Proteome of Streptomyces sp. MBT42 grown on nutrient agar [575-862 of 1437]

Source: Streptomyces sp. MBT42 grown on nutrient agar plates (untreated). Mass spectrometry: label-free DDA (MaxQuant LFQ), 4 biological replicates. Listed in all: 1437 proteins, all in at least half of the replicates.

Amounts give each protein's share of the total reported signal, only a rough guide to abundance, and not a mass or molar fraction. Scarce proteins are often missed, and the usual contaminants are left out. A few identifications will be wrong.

gene or accession,protein name,share (%),seen in
Prokka_01326,Cytochrome P450 monooxygenase PikC,0.029,4/4
Prokka_06010,Deoxyuridine 5-triphosphate nucleotidohydrolase,0.029,4/4
Prokka_01568,"2,3-bisphosphoglycerate-dependent phosphoglycerate mutase",0.029,4/4
Prokka_04235,Putative Xaa-Pro dipeptidyl-peptidase,0.028,4/4
Prokka_06928,putative protein YqjI,0.028,4/4
Prokka_03125,CTP synthase,0.028,4/4
Prokka_00414,Fumarylacetoacetase,0.028,4/4
Prokka_07354,3-hydroxy-D-aspartate aldolase,0.028,4/4
Prokka_02604,putative cytochrome c oxidase subunit 1-alpha,0.028,4/4
Prokka_02194,Vitamin B12-dependent ribonucleotide reductase,0.028,4/4
Prokka_02558,Alpha-glucoside transport system permease protein AglF,0.028,4/4
Prokka_04947,Membrane lipoprotein TpN32,0.028,4/4
Prokka_06013,hypothetical protein,0.028,4/4
Prokka_02322,Beta-ketoadipyl-CoA thiolase,0.028,4/4
Prokka_00399,NADH-quinone oxidoreductase subunit B 1,0.028,4/4
Prokka_06174,hypothetical protein,0.028,4/4
Prokka_01698,Orotate phosphoribosyltransferase,0.028,4/4
Prokka_06503,2-hydroxy-5-methyl-1-naphthoate 7-hydroxylase,0.028,4/4
Prokka_03368,Microbial collagenase,0.028,4/4
Prokka_05547,Adenine phosphoribosyltransferase,0.027,4/4
Prokka_01699,putative protein YihR,0.027,4/4
Prokka_02110,ATP-dependent 6-phosphofructokinase 2,0.027,4/4
Prokka_02539,hypothetical protein,0.027,4/4
Prokka_01341,Phage T7 exclusion protein,0.027,4/4
Prokka_05310,Aminomethyltransferase,0.027,4/4
Prokka_00626,putative fatty acid methyltransferase,0.027,4/4
Prokka_03558,50S ribosomal protein L35,0.027,4/4
Prokka_04154,Glucose-6-phosphate 1-dehydrogenase 2,0.027,4/4
Prokka_03628,putative acyl-CoA dehydrogenase FadE10,0.027,4/4
Prokka_00818,Rod shape-determining protein MreB,0.027,4/4
Prokka_02003,Glutamine--fructose-6-phosphate aminotransferase [isomerizing],0.027,4/4
Prokka_01720,Deoxycytidine triphosphate deaminase,0.027,4/4
Prokka_06993,Quinone oxidoreductase PIG3,0.027,4/4
Prokka_01915,putative HTH-type transcriptional regulator RhmR,0.027,4/4
Prokka_00406,NADH-quinone oxidoreductase subunit I 1,0.027,4/4
Prokka_03712,Superfamily I DNA and RNA helicases,0.027,4/4
Prokka_03910,Glyoxalase-like domain protein,0.026,3/4
Prokka_04863,Acylamino-acid-releasing enzyme,0.026,4/4
Prokka_05696,Acyl-homoserine lactone acylase QuiP subunit beta,0.026,4/4
Prokka_04592,Glycine dehydrogenase (decarboxylating),0.026,4/4
Prokka_05154,Immune inhibitor A,0.026,4/4
Prokka_05546,Protein translocase subunit SecF,0.026,3/4
Prokka_04283,Valine dehydrogenase,0.026,4/4
Prokka_05700,Purine nucleoside phosphorylase,0.026,4/4
Prokka_07089,ABC transporter ATP-binding protein NatA,0.026,4/4
Prokka_02707,Malate synthase,0.026,4/4
Prokka_02831,Glyceraldehyde-3-phosphate dehydrogenase-like protein,0.026,4/4
Prokka_05233,DNA integrity scanning protein DisA,0.026,4/4
Prokka_02622,Uricase,0.026,4/4
Prokka_06887,hypothetical protein,0.026,4/4
Prokka_02494,Bacitracin transport ATP-binding protein BcrA,0.025,4/4
Prokka_02352,Protein jag,0.025,4/4
Prokka_03298,3-oxoacyl-[acyl-carrier-protein] reductase FabG,0.025,4/4
Prokka_03072,3-hydroxybutyryl-CoA dehydrogenase,0.025,4/4
Prokka_02146,"PPOX class probable F420-dependent enzyme, family",0.025,3/4
Prokka_04051,Nucleotide-binding protein,0.025,4/4
Prokka_03516,Peptide methionine sulfoxide reductase MsrB,0.025,3/4
Prokka_04776,UDP-N-acetylmuramoyl-tripeptide--D-alanyl-D- alanine ligase,0.025,4/4
Prokka_04304,Tripeptidyl aminopeptidase,0.025,4/4
Prokka_06637,putative branched-chain-amino-acid aminotransferase,0.025,4/4
Prokka_04954,Signal recognition particle receptor FtsY,0.025,4/4
Prokka_00964,"Glutamate-1-semialdehyde 2,1-aminomutase",0.024,4/4
Prokka_05945,Diguanylate cyclase,0.024,4/4
Prokka_03061,GTP-binding protein TypA/BipA,0.024,4/4
Prokka_05300,Metalloreductase STEAP3,0.024,4/4
Prokka_05438,Proteinc,0.024,4/4
Prokka_06357,Lipoyl synthase,0.024,4/4
Prokka_07330,putative protein YfiH,0.024,4/4
Prokka_06602,2-phospho-L-lactate transferase,0.024,4/4
Prokka_01372,Glucose-6-P dehydrogenase subunit,0.024,4/4
Prokka_06766,hypothetical protein,0.024,4/4
Prokka_01168,putative transcriptional regulatory protein YxjL,0.024,3/4
Prokka_07104,HTH-type transcriptional regulator KipR,0.024,4/4
Prokka_01907,hypothetical protein,0.024,4/4
Prokka_06401,NADH-quinone oxidoreductase subunit D 2,0.024,4/4
Prokka_02974,YCII-related domain protein,0.024,3/4
Prokka_01358,Short-chain-fatty-acid--CoA ligase,0.024,4/4
Prokka_01922,"1-acyl-sn-glycerol-3-phosphate acyltransferase 1, chloroplastic",0.024,4/4
Prokka_04161,ATP-dependent Clp protease ATP-binding subunit ClpC,0.024,4/4
Prokka_06337,putative serine/threonine-protein kinase,0.024,4/4
Prokka_01893,Putative cystathionine gamma-lyase,0.024,4/4
Prokka_03100,Homoserine kinase,0.024,4/4
Prokka_07324,"1,2-epoxyphenylacetyl-CoA isomerase",0.024,4/4
Prokka_02866,Diacetylchitobiose deacetylase,0.024,4/4
Prokka_06075,Putative pterin-4-alpha-carbinolamine dehydratase,0.024,4/4
Prokka_04428,DNA gyrase subunit A,0.023,4/4
Prokka_03832,Regulatory protein AfsR,0.023,4/4
Prokka_03491,hypothetical protein,0.023,4/4
Prokka_07058,hypothetical protein,0.023,4/4
Prokka_04952,putative acetyltransferase,0.023,4/4
Prokka_02346,Thioredoxin reductase,0.023,4/4
Prokka_01937,Ribonuclease 3,0.023,4/4
Prokka_03504,hypothetical protein,0.023,4/4
Prokka_07350,Glycolate oxidase subunit GlcD,0.023,4/4
Prokka_06255,"Acyl-coenzyme A oxidase 2, peroxisomal",0.023,4/4
Prokka_01747,Acyl-CoA dehydrogenase family member 11,0.023,4/4
Prokka_05526,Ribosomal silencing factor RsfS,0.023,3/4
Prokka_07270,Cell surface lipoprotein MPT83,0.023,4/4
Prokka_05210,Methylmalonyl-CoA mutase large subunit,0.023,4/4
Prokka_05513,Histidinol dehydrogenase,0.023,4/4
Prokka_05591,Cell division ATP-binding protein FtsE,0.023,4/4
Prokka_03856,Fructokinase,0.022,4/4
Prokka_04312,UDP-N-acetylmuramoyl-L-alanyl-D-glutamate synthetase,0.022,4/4
Prokka_00848,50S ribosomal protein L16,0.022,4/4
Prokka_01700,Carbon monoxide dehydrogenase subunit G (CoxG),0.022,4/4
Prokka_03410,"Flp pilus assembly protein TadD, contains TPR repeats",0.022,4/4
Prokka_07119,Isoleucine--tRNA ligase,0.022,4/4
Prokka_03970,Uroporphyrinogen decarboxylase,0.022,4/4
Prokka_02439,Vitamin B12-binding protein,0.022,4/4
Prokka_01254,Protein-lysine deacetylase,0.022,4/4
Prokka_03272,Geosmin synthase,0.022,4/4
Prokka_04213,Histidinol-phosphatase,0.022,4/4
Prokka_05612,mycothiol-dependent maleylpyruvate isomerase,0.022,4/4
Prokka_04134,"2,3,4,5-tetrahydropyridine-2,6-dicarboxylate N-succinyltransferase",0.022,4/4
Prokka_01616,D-alanyl-D-alanine carboxypeptidase,0.022,4/4
Prokka_06006,Glutamate-ammonia-ligase adenylyltransferase,0.022,4/4
Prokka_04845,Histidine--tRNA ligase,0.022,4/4
Prokka_02351,Ribosomal RNA small subunit methyltransferase G,0.022,4/4
Prokka_05495,putative metal-dependent hydrolase TatD,0.022,4/4
Prokka_06228,Octanoyltransferase LipM,0.022,4/4
Prokka_04861,Pyrroline-5-carboxylate reductase,0.022,4/4
Prokka_05389,RutC family protein,0.022,4/4
Prokka_00540,hypothetical protein,0.022,4/4
Prokka_01993,Biotin carboxyl carrier protein,0.022,4/4
Prokka_06226,Protein p49,0.021,4/4
Prokka_06729,Flp pilus assembly protein CpaB,0.021,4/4
Prokka_01448,putative proteinc,0.021,4/4
Prokka_01582,Cysteine--tRNA ligase,0.021,4/4
Prokka_01091,Laminin Domain I,0.021,4/4
Prokka_01411,Phosphopantothenate--cysteine ligase,0.021,4/4
Prokka_03984,sensor protein QseC,0.021,4/4
Prokka_04390,"Enoyl-CoA hydratase 2, peroxisomal",0.021,4/4
Prokka_05428,HTH-type transcriptional regulator McbR,0.021,4/4
Prokka_01439,"putative D,D-dipeptide-binding periplasmic protein DdpA",0.021,4/4
Prokka_02404,"Glutamate-1-semialdehyde 2,1-aminomutase",0.021,4/4
Prokka_02034,putative oxidoreductase YusZ,0.021,4/4
Prokka_05418,putative proteinc,0.021,4/4
Prokka_05743,HTH-type transcriptional regulator BetI,0.021,3/4
Prokka_03373,Hydrogen cyanide synthase subunit HcnB,0.021,4/4
Prokka_05962,Protein translocase subunit SecA 1,0.021,4/4
Prokka_04214,transcriptional repressor BetI,0.021,4/4
Prokka_01486,Nucleoside diphosphate-linked moiety X motif 19,0.021,4/4
Prokka_05883,Extracellular serine proteinase,0.021,4/4
Prokka_02105,hypothetical protein,0.02,3/4
Prokka_01916,3-isopropylmalate dehydratase large subunit,0.02,4/4
Prokka_03490,DEAD-box ATP-dependent RNA helicase CshA,0.02,4/4
Prokka_00627,NADH dehydrogenase-like protein YumB,0.02,4/4
Prokka_06465,Digeranylgeranylglycerophospholipid reductase 2,0.02,4/4
Prokka_06260,Threonine synthase,0.02,4/4
Prokka_02606,4-hydroxybutyrate--CoA ligase 1,0.02,4/4
Prokka_00666,hypothetical protein,0.02,4/4
Prokka_04102,hypothetical protein,0.02,4/4
Prokka_01540,3-methylmercaptopropionyl-CoA dehydrogenase,0.02,4/4
Prokka_01986,"Long-chain specific acyl-CoA dehydrogenase, mitochondrial",0.02,4/4
Prokka_03729,3-methylmercaptopropionyl-CoA ligase,0.02,4/4
Prokka_00608,Urocanate hydratase,0.02,4/4
Prokka_02568,Phospho-2-dehydro-3-deoxyheptonate aldolase,0.02,4/4
Prokka_06860,GTP cyclohydrolase 1,0.02,4/4
Prokka_06536,Phosphoribosylaminoimidazole-succinocarboxamide synthase,0.02,4/4
Prokka_03760,transcriptional regulator MalT,0.02,4/4
Prokka_05765,Glycogen accumulation regulator GarA,0.02,4/4
Prokka_05669,3-hydroxyadipyl-CoA dehydrogenase,0.02,4/4
Prokka_06554,hypothetical protein,0.019,4/4
Prokka_00809,ATP-dependent Clp protease ATP-binding subunit ClpX,0.019,4/4
Prokka_00317,S-acyl fatty acid synthase thioesterase,0.019,4/4
Prokka_02778,hypothetical protein,0.019,4/4
Prokka_01877,30S ribosomal protein S6,0.019,4/4
Prokka_05903,3-methylmercaptopropionyl-CoA ligase,0.019,4/4
Prokka_03101,Threonine synthase,0.019,4/4
Prokka_05386,D-threonine aldolase,0.019,4/4
Prokka_03845,putative protein YyaL,0.019,3/4
Prokka_06904,Cobyric acid synthase,0.019,4/4
Prokka_05067,L-malyl-CoA/beta-methylmalyl-CoA lyase,0.019,4/4
Prokka_01658,hypothetical protein,0.019,4/4
Prokka_04906,Arginine transport ATP-binding protein ArtM,0.019,4/4
Prokka_03900,HTH-type transcriptional repressor YvoA,0.019,4/4
Prokka_07302,putative protein YhaZ,0.019,4/4
Prokka_02487,Endonuclease NucS,0.019,4/4
Prokka_06179,Non-heme chloroperoxidase,0.019,4/4
Prokka_04788,putative helicase C17H9.02,0.019,4/4
Prokka_04519,Pyruvate kinase,0.019,4/4
Prokka_02790,Energy-dependent translational throttle protein EttA,0.019,4/4
Prokka_06969,IgA Peptidase M64,0.019,4/4
Prokka_00391,Demethylmenaquinone methyltransferase,0.019,4/4
Prokka_07088,putative protein YjiN,0.019,4/4
Prokka_00815,Folylpolyglutamate synthase,0.019,4/4
Prokka_06154,Lipid A export ATP-binding/permease protein MsbA,0.018,4/4
Prokka_00609,Diaminopimelate decarboxylase,0.018,4/4
Prokka_01926,putative HTH-type transcriptional regulator,0.018,4/4
Prokka_02578,Glucokinase,0.018,4/4
Prokka_06849,Deoxyribose-phosphate aldolase,0.018,4/4
Prokka_01577,Sensory transduction protein regX3,0.018,3/4
Prokka_03289,ABC transporter ATP-binding/permease protein,0.018,4/4
Prokka_04054,Carboxypeptidase T,0.018,4/4
Prokka_07334,putative transcriptional regulatory protein YxjL,0.018,4/4
Prokka_04285,Phosphoribosylformylglycinamidine cyclo-ligase,0.018,4/4
Prokka_04140,putative cysteine desulfurase,0.018,4/4
Prokka_07381,4-hydroxy-3-methylbut-2-enyl diphosphate reductase,0.018,4/4
Prokka_03624,4-hydroxy-3-methylbut-2-en-1-yl diphosphate synthase (flavodoxin) 2,0.018,3/4
Prokka_04855,Dihydroxy-acid dehydratase,0.018,4/4
Prokka_07443,hypothetical protein,0.018,4/4
Prokka_06680,putative aldo-keto reductase 2,0.018,4/4
Prokka_05254,Glycogen synthase,0.018,4/4
Prokka_06018,hypothetical protein,0.018,3/4
Prokka_00980,putative oxidoreductasec,0.018,4/4
Prokka_04306,"1-acyl-sn-glycerol-3-phosphate acyltransferase 1, chloroplastic",0.018,4/4
Prokka_06217,hypothetical protein,0.018,4/4
Prokka_03420,DNA polymerase I,0.018,4/4
Prokka_01673,FG-GAP repeat,0.018,4/4
Prokka_01675,"Quinone oxidoreductase-like protein, chloroplastic",0.018,4/4
Prokka_07437,putative phosphomannomutase,0.018,3/4
Prokka_03980,Styrene monooxygenase StyA,0.018,3/4
Prokka_07108,putative protein YflK,0.018,4/4
Prokka_02278,Putative amidohydrolase YtcJ,0.018,3/4
Prokka_03687,Phosphate transport system permease protein PstA 1,0.018,4/4
Prokka_06365,putative protein in glnII region,0.018,4/4
Prokka_02723,Helicase IV,0.017,4/4
Prokka_00918,Acetoacetyl-coenzyme A synthetase,0.017,4/4
Prokka_03138,putative methyltransferase (contains TPR repeat),0.017,4/4
Prokka_06840,Thiamine-phosphate synthase,0.017,4/4
Prokka_01316,FAD-dependent urate hydroxylase,0.017,4/4
Prokka_06152,Dimodular nonribosomal peptide synthase,0.017,4/4
Prokka_00862,Adenylate kinase,0.017,4/4
Prokka_04748,Pyruvate dehydrogenase E1 component,0.017,4/4
Prokka_05877,Ribosome-binding ATPase YchF,0.017,4/4
Prokka_03960,1-deoxy-D-xylulose-5-phosphate synthase 2,0.017,4/4
Prokka_03789,Sulfate adenylyltransferase subunit 2,0.017,4/4
Prokka_07182,Exodeoxyribonuclease 7 large subunit,0.017,4/4
Prokka_04852,hypothetical protein,0.017,4/4
Prokka_01661,hypothetical protein,0.017,4/4
Prokka_04516,High-affinity branched-chain amino acid transport ATP-binding protein LivF,0.017,4/4
Prokka_05131,Copper transport protein YcnJ,0.017,4/4
Prokka_00994,putative acetolactate synthase large subunit,0.017,4/4
Prokka_06793,putative oxidoreductase,0.017,2/4
Prokka_02198,Rhizobactin siderophore biosynthesis protein RhbF,0.017,4/4
Prokka_05840,Bifunctional beta-D-glucosidase/beta-D-fucosidase,0.017,4/4
Prokka_00210,Glutamate synthase large subunit-like protein YerD,0.017,4/4
Prokka_05828,Putative binding protein/BS1330_II0741,0.017,4/4
Prokka_04106,hypothetical protein,0.017,4/4
Prokka_04350,FG-GAP repeat,0.017,3/4
Prokka_01121,hypothetical protein,0.017,2/4
Prokka_02501,hypothetical protein,0.017,4/4
Prokka_05557,Histidine ammonia-lyase,0.017,4/4
Prokka_04970,Signal peptidase I,0.017,4/4
Prokka_04339,putative ABC transporter ATP-binding protein YfmR,0.016,4/4
Prokka_05255,GDP-mannose 6-dehydrogenase,0.016,3/4
Prokka_06874,putative sensor histidine kinase pdtaS,0.016,4/4
Prokka_04318,Glyoxalase-like domain protein,0.016,4/4
Prokka_02349,putative chromosome-partitioning protein ParB,0.016,4/4
Prokka_06603,Coenzyme F420:L-glutamate ligase,0.016,4/4
Prokka_00489,Protein-lysine 6-oxidase,0.016,4/4
Prokka_02041,Inositol-1-monophosphatase,0.016,4/4
Prokka_03901,Xylose repressor,0.016,4/4
Prokka_03347,hypothetical protein,0.016,4/4
Prokka_05519,hypothetical protein,0.016,3/4
Prokka_06335,putative serine/threonine-protein kinase,0.016,4/4
Prokka_06526,metal-binding protein,0.016,4/4
Prokka_00673,hypothetical protein,0.016,4/4
Prokka_05113,Glutamate transport system permease protein GluD,0.016,4/4
Prokka_01775,S-(hydroxymethyl)mycothiol dehydrogenase,0.016,4/4
Prokka_06535,hypothetical protein,0.016,4/4
Prokka_06812,"Glucan endo-1,3-beta-glucosidase",0.016,4/4
Prokka_02577,Endonuclease/Exonuclease/phosphatase family protein,0.016,4/4
Prokka_03806,Propionyl-CoA carboxylase beta chain,0.016,3/4
Prokka_05590,Cell division protein FtsX,0.016,4/4
Prokka_07012,hypothetical protein,0.016,4/4
Prokka_04536,RNA polymerase sigma factor SigA,0.016,4/4
Prokka_06359,hypothetical protein,0.016,3/4
Prokka_05943,Protein IcfG,0.016,4/4
Prokka_05246,Riboflavin synthase,0.016,4/4
Prokka_02395,C-methyltransferase NovU,0.016,3/4
Prokka_00948,hypothetical protein,0.016,4/4
Prokka_03018,Ribonucleoside-diphosphate reductase subunit M2 B,0.016,4/4
Prokka_03924,HTH-type transcriptional regulator SkgA,0.016,3/4
Prokka_06317,Hephaestin-like protein,0.016,3/4
Prokka_01780,Formate dehydrogenase subunit alpha,0.015,4/4
Prokka_05323,hypothetical protein,0.015,4/4
Prokka_03349,putative 6-phospho-beta-glucosidase,0.015,4/4
Prokka_02500,transcriptional repressor MprA,0.015,3/4
Prokka_03998,Tricorn protease,0.015,4/4
Prokka_05176,hypothetical protein,0.015,4/4
Prokka_05959,Glycogen debranching enzyme,0.015,4/4
Prokka_05109,Transcriptional regulatory protein SrrA,0.015,4/4
Prokka_03065,Oligopeptide transport ATP-binding protein OppD,0.015,4/4
Prokka_02157,putative protein YwmC,0.015,4/4
Prokka_02021,putative Actinobacterial protein,0.015,3/4
Prokka_06734,Flp pilus assembly protein TadB,0.015,4/4
Prokka_04657,Putative xylose repressor,0.015,4/4